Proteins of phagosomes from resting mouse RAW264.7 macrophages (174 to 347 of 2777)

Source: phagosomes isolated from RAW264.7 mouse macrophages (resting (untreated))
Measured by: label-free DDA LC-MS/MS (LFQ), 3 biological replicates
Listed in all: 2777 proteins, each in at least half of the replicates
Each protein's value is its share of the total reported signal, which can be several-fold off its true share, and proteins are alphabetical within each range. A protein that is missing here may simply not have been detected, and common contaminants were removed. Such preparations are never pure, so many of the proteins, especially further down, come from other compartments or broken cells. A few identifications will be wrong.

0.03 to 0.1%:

| gene | protein name | known location |
| --- | --- | --- |
| Abcb6 | ATP-binding cassette sub-family B member 6 | cell membrane and mitochondrion |
| Acat1 | Acetyl-CoA acetyltransferase, mitochondrial | mitochondrion |
| Aco2 | Aconitate hydratase, mitochondrial | mitochondrion |
| Agfg1 | Arf-GAP domain and FG repeat-containing protein 1 | nucleus and cytoplasmic vesicle |
| Agfg2 | Arf-GAP domain and FG repeat-containing protein 2 |  |
| Alcam | CD166 antigen | cell membrane and cell projection |
| Aldoa | Fructose-bisphosphate aldolase A | cytoplasm and myofibril |
| Anln | Anillin | nucleus and cytoplasm |
| Anxa7 | Annexin A7 |  |
| Ap2a1 | AP-2 complex subunit alpha-1 | cell membrane and membrane |
| Ap2b1 | AP-2 complex subunit beta | cell membrane and membrane |
| Ap2m1 | AP-2 complex subunit mu | cell membrane and membrane |
| Arhgef7 | Rho guanine nucleotide exchange factor 7 | cell junction and focal adhesion |
| Arl8a | ADP-ribosylation factor-like protein 8A | late endosome membrane and lysosome |
| Arpc1b | Actin-related protein 2/3 complex subunit 1B | cytoplasm and cytoskeleton |
| Atp2b1 | Plasma membrane calcium-transporting ATPase 1 | cell membrane and basolateral cell membrane |
| Atp6v1f | V-type proton ATPase subunit F | cytoplasmic vesicle and secretory vesicle |
| Atxn2l | Ataxin-2-like protein | membrane and cytoplasm |
| B2m | Beta-2-microglobulin | secreted |
| Canx | Calnexin | endoplasmic reticulum and mitochondrion |
| Cap1 | Adenylyl cyclase-associated protein 1 | cell membrane |
| Cct4 | T-complex protein 1 subunit delta | cytoplasm and melanosome |
| Cct5 | T-complex protein 1 subunit epsilon | cytoplasm and cytoskeleton |
| Cct6a | T-complex protein 1 subunit zeta | cytoplasm |
| Cct8 | T-complex protein 1 subunit theta | cytoplasm and cytoskeleton |
| Cd14 | Monocyte differentiation antigen CD14 | cell membrane and secreted |
| Cd44 | CD44 antigen | cell membrane and cell projection |
| Cdkn1a | Cyclin-dependent kinase inhibitor 1 | cytoplasm and nucleus |
| Cep55 | Centrosomal protein of 55 kDa | cytoplasm and cytoskeleton |
| Ckap4 | Cytoskeleton-associated protein 4 | endoplasmic reticulum and cell membrane |
| Clcn7 | H(+)/Cl(-) exchange transporter 7 | lysosome |
| Cnot2 | CCR4-NOT transcription complex subunit 2 | cytoplasm and nucleus |
| Colec12 | Collectin-12 | membrane |
| Coro1c | Coronin-1C | cell membrane and cell projection |
| Cox4i1 | Cytochrome c oxidase subunit 4 isoform 1, mitochondrial | mitochondrion |
| Cox6c | Cytochrome c oxidase subunit 6C | mitochondrion |
| Ctnnd1 | Catenin delta-1 | cell junction and adherens junction |
| Ctsa | Lysosomal protective protein | lysosome |
| Ctsz | Cathepsin Z | lysosome |
| Cyb5a | Cytochrome b5 | endoplasmic reticulum and microsome membrane |
| Cyb5r3 | NADH-cytochrome b5 reductase 3 | endoplasmic reticulum and mitochondrion |
| Ddx1 | ATP-dependent RNA helicase DDX1 | nucleus and cytoplasm |
| Ddx21 | Nucleolar RNA helicase 2 | nucleus and nucleolus |
| Dnajc8 | DnaJ homolog subfamily C member 8 | nucleus |
| Dync1h1 | Cytoplasmic dynein 1 heavy chain 1 | cytoplasm and cytoskeleton |
| Ehd4 | EH domain-containing protein 4 | early endosome membrane and recycling endosome membrane |
| Eif4g1 | Eukaryotic translation initiation factor 4 gamma 1 | cytoplasm and nucleus |
| Eif5a/Eif5a2 | Eukaryotic translation initiation factor 5A-1 | cytoplasm and nucleus |
| Erc1 | ELKS/Rab6-interacting/CAST family member 1 | cytoplasm and cytoskeleton |
| Esyt1 | Extended synaptotagmin-1 | endoplasmic reticulum and cell membrane |
| Fasn | Fatty acid synthase | cytoplasm and melanosome |
| Fermt3 | Fermitin family homolog 3 | cell projection and podosome |
| Fmnl1 | Formin-like protein 1 | cytoplasm and cell membrane |
| G3bp2 | Ras GTPase-activating protein-binding protein 2 | cytoplasm and stress granule |
| Gnb1 | Guanine nucleotide-binding protein G(I)/G(S)/G(T) subunit beta-1 |  |
| Gpnmb | Transmembrane glycoprotein NMB | cell membrane and melanosome membrane |
| H1-2 | Histone H1.2 | nucleus and chromosome |
| H2-K1 | H-2 class I histocompatibility antigen, K-D alpha chain | membrane |
| H2aj | Histone H2A.J | nucleus and chromosome |
| Hnrnpa1 | Heterogeneous nuclear ribonucleoprotein A1 | nucleus and cytoplasm |
| Hnrnpab | Heterogeneous nuclear ribonucleoprotein A/B | nucleus and cytoplasm |
| Hspa1a/Hspa1b | Heat shock 70 kDa protein 1A | cytoplasm and nucleus |
| Hspe1 | 10 kDa heat shock protein, mitochondrial | mitochondrion |
| Immt | MICOS complex subunit Mic60 | mitochondrion |
| Itga4 | Integrin alpha-4 | membrane |
| Itgam | Integrin alpha-M | cell membrane and membrane raft |
| Itgb2 | Integrin beta-2 | cell membrane and membrane raft |
| Kgd4 | Alpha-ketoglutarate dehydrogenase component 4 | mitochondrion |
| Khdrbs1 | KH domain-containing, RNA-binding, signal transduction-associated protein 1 | nucleus and cytoplasm |
| Lamtor3 | Ragulator complex protein LAMTOR3 | late endosome membrane |
| Lamtor5 | Ragulator complex protein LAMTOR5 | lysosome and cytoplasm |
| Larp4 | La-related protein 4 | cytoplasm and stress granule |
| Lgals9 | Galectin-9 | cytoplasm and nucleus |
| Limd2 | LIM domain-containing protein 2 | cytoplasm and nucleus |
| Lipa | Lysosomal acid lipase/cholesteryl ester hydrolase | lysosome |
| Lnpep | Leucyl-cystinyl aminopeptidase | cell membrane and endomembrane system |
| Luzp1 | Leucine zipper protein 1 | cytoplasm and cytoskeleton |
| Lyn | Tyrosine-protein kinase Lyn | cell membrane and nucleus |
| Lyz2 | Lysozyme C-2 | secreted |
| M6pr | Cation-dependent mannose-6-phosphate receptor | lysosome |
| Mcm7 | DNA replication licensing factor MCM7 | nucleus and chromosome |
| Med15 | Mediator of RNA polymerase II transcription subunit 15 | cytoplasm and nucleus |
| Mfge8 | Lactadherin | membrane and secreted |
| Mpeg1 | Macrophage-expressed gene 1 protein | cytoplasmic vesicle membrane and cytoplasmic vesicle |
| Msn | Moesin | cell membrane and cytoplasm |
| Mtco2 | Cytochrome c oxidase subunit 2 | mitochondrion |
| Myl12b | Myosin regulatory light chain 12B |  |
| Ncf1 | Neutrophil cytosol factor 1 | cytoplasm and cytosol |
| Ncoa3 | Nuclear receptor coactivator 3 | cytoplasm and nucleus |
| Ndufa2 | NADH dehydrogenase [ubiquinone] 1 alpha subcomplex subunit 2 | mitochondrion |
| Nosip | Nitric oxide synthase-interacting protein | cytoplasm and nucleus |
| Npm1 | Nucleophosmin | nucleus and nucleolus |
| Nrp2 | Neuropilin-2 | membrane |
| Numb | Protein numb homolog | cell membrane and endosome membrane |
| Nup35 | Nucleoporin NUP35 | nucleus and nuclear pore complex |
| Nxf1 | Nuclear RNA export factor 1 | nucleus and nucleoplasm |
| Oas1a | 2'-5'-oligoadenylate synthase 1A | cytoplasm and mitochondrion |
| Pa2g4 | Proliferation-associated protein 2G4 | cytoplasm and nucleus |
| Pdlim2 | PDZ and LIM domain protein 2 | cytoplasm and cytoskeleton |
| Pdlim5 | PDZ and LIM domain protein 5 | postsynaptic density and presynapse |
| Pgd | 6-phosphogluconate dehydrogenase, decarboxylating | cytoplasm |
| Pgk1 | Phosphoglycerate kinase 1 | cytoplasm and cytosol |
| Phb2 | Prohibitin-2 | mitochondrion and cytoplasm |
| Phf5a | PHD finger-like domain-containing protein 5A | nucleus |
| Pi4k2a | Phosphatidylinositol 4-kinase type 2-alpha | Golgi and membrane raft |
| Plxnb2 | Plexin-B2 | cell membrane |
| Ppp1r12a | Protein phosphatase 1 regulatory subunit 12A | cytoplasm and cytoskeleton |
| Ppp1r18 | Phostensin | cytoplasm and cytoskeleton |
| Prdx1 | Peroxiredoxin-1 | cytoplasm |
| Prpf40a | Pre-mRNA-processing factor 40 homolog A | nucleus |
| Psma1 | Proteasome subunit alpha type-1 | cytoplasm and nucleus |
| Ptprc | Receptor-type tyrosine-protein phosphatase C | cell membrane and membrane raft |
| Rab2a | Ras-related protein Rab-2A | endoplasmic reticulum and melanosome |
| Rab32 | Ras-related protein Rab-32 | mitochondrion and cytoplasmic vesicle |
| Rab5c | Ras-related protein Rab-5C | cell membrane and early endosome membrane |
| Rab8b | Ras-related protein Rab-8B | cell membrane and cytoplasmic vesicle |
| Rae1 | mRNA export factor | cytoplasm and nucleus |
| Ralb | Ras-related protein Ral-B | cell membrane and midbody |
| Rbm22 | Pre-mRNA-splicing factor RBM22 | nucleus and cytoplasm |
| Rbm25 | RNA-binding protein 25 | nucleus and cytoplasm |
| Rcc2 | Protein RCC2 | nucleus and nucleolus |
| Rhoa | Transforming protein RhoA | cell membrane and cytoplasm |
| Rhog | Rho-related GTP-binding protein RhoG | cell membrane |
| Ripk3 | Receptor-interacting serine/threonine-protein kinase 3 | cytoplasm and cytosol |
| Rnf214 | RING finger protein 214 |  |
| Rpl12 | Large ribosomal subunit protein uL11 | cytoplasm |
| Rpl23 | Large ribosomal subunit protein uL14 | cytoplasm |
| Rpl28 | Large ribosomal subunit protein eL28 | cytoplasm |
| Rpl31 | Large ribosomal subunit protein eL31 | cytoplasm |
| Rpn2 | Dolichyl-diphosphooligosaccharide--protein glycosyltransferase subunit 2 | endoplasmic reticulum |
| Rprd1b | Regulation of nuclear pre-mRNA domain-containing protein 1B | nucleus |
| Rps14 | Small ribosomal subunit protein uS11 | cytoplasm and nucleus |
| Rps20 | Small ribosomal subunit protein uS10 | cytoplasm |
| Rps27l | Small ribosomal subunit protein eS27-like |  |
| Rps3 | Small ribosomal subunit protein uS3 | cytoplasm and nucleus |
| Rps3a | Small ribosomal subunit protein eS1 | cytoplasm and nucleus |
| Rpsa | Small ribosomal subunit protein uS2 | cell membrane and cytoplasm |
| Rrbp1 | Ribosome-binding protein 1 | endoplasmic reticulum |
| Rtn4 | Reticulon-4 | endoplasmic reticulum and cell membrane |
| Sass6 | Spindle assembly abnormal protein 6 homolog | cytoplasm and cytoskeleton |
| Scamp2 | Secretory carrier-associated membrane protein 2 | Golgi and recycling endosome membrane |
| Scarb2 | Lysosome membrane protein 2 | lysosome |
| Scp2 | Sterol carrier protein 2 | cytoplasm and peroxisome |
| Sdcbp | Syntenin-1 | cell junction and focal adhesion |
| Sdha | Succinate dehydrogenase [ubiquinone] flavoprotein subunit, mitochondrial | mitochondrion |
| Seh1l | Nucleoporin SEH1 | chromosome and centromere |
| Sf3b4 | Splicing factor 3B subunit 4 | nucleus |
| Sirpa | Tyrosine-protein phosphatase non-receptor type substrate 1 | membrane |
| Slain2 | SLAIN motif-containing protein 2 | cytoplasm and cytoskeleton |
| Slc1a5 | Neutral amino acid transporter B(0) | cell membrane and melanosome |
| Slc25a3 | Solute carrier family 25 member 3 | mitochondrion |
| Slc37a2 | Glucose-6-phosphate exchanger SLC37A2 | endoplasmic reticulum |
| Slc3a2 | Amino acid transporter heavy chain SLC3A2 | apical cell membrane and cell membrane |
| Snd1 | Staphylococcal nuclease domain-containing protein 1 | cytoplasm and nucleus |
| Snw1 | SNW domain-containing protein 1 | nucleus |
| Stard3 | StAR-related lipid transfer protein 3 | late endosome membrane |
| Sugp1 | SURP and G-patch domain-containing protein 1 | nucleus |
| Tardbp | TAR DNA-binding protein 43 | nucleus and cytoplasm |
| Tcp1 | T-complex protein 1 subunit alpha | cytoplasm and cytosol |
| Tmpo | Lamina-associated polypeptide 2, isoforms alpha/zeta | nucleus and chromosome |
| Tns3 | Tensin-3 | cell junction and focal adhesion |
| Top2a | DNA topoisomerase 2-alpha | cytoplasm and nucleus |
| Tpi1 | Triosephosphate isomerase | cytoplasm |
| Tpr | Nucleoprotein TPR | nucleus and nuclear pore complex |
| Trim14 | Tripartite motif-containing protein 14 | mitochondrion and cytoplasmic vesicle |
| Tubb1 | Tubulin beta-1 chain | cytoplasm and cytoskeleton |
| Tufm | Elongation factor Tu, mitochondrial | mitochondrion |
| Vamp3 | Vesicle-associated membrane protein 3 | early endosome membrane and recycling endosome membrane |
| Vamp7 | Vesicle-associated membrane protein 7 | cytoplasmic vesicle and secretory vesicle membrane |
| Vapa | Vesicle-associated membrane protein-associated protein A | endoplasmic reticulum and cell membrane |
| Wdr5 | WD repeat-containing protein 5 | nucleus |
| Ywhae | 14-3-3 protein epsilon | nucleus and cytoplasm |
| Zc3h14 | Zinc finger CCCH domain-containing protein 14 | nucleus |
| Zfand5 | AN1-type zinc finger protein 5 | cytoplasm |